## ubx4 (UBX domain-containing protein 4) in Schizosaccharomyces pombe

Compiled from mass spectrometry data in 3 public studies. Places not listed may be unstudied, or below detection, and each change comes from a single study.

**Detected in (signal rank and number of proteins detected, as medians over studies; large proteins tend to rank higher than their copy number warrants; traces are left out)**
- cultured cells | #1700 of 3600 (1 study)

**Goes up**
- fission yeast p41-nmt1:slp1 cells grown in EMM; thiamine (6 h, slp1 repression) vs 0 h: 2.2x (n=4)
- Schizosaccharomyces pombe whole-cell lysates; phosphate-free medium for 12 h vs before starvation: 1.3x